**wdr43 (KIAA0007-like protein) in Danio rerio**

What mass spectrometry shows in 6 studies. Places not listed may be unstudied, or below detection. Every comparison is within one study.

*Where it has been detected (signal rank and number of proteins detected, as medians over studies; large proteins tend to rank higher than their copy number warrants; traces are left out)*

PAC2 cells	rank 640 of 6400 (1 study)
atrium	rank 750 of 5300 (1 study)
larva	rank 2100 of 3700 (2 studies, 780 to 3500)
larval trunk	rank 3300 of 5700 (1 study)
liver	rank 3200 of 5200 (1 study)

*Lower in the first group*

day 14 (stationary phase) vs day 8 (exponential phase) — zebrafish PAC2 embryonic cell line cultured cells — 1.6× (n=4)
day 28 (late stationary phase) vs day 4 (early exponential phase) — zebrafish PAC2 embryonic cell line cultured cells — 2.1× (n=3)
day 18 (early stationary phase) vs day 7 (mid-exponential phase) — zebrafish PAC2 embryonic cell line cultured cells — 1.9× (n=3)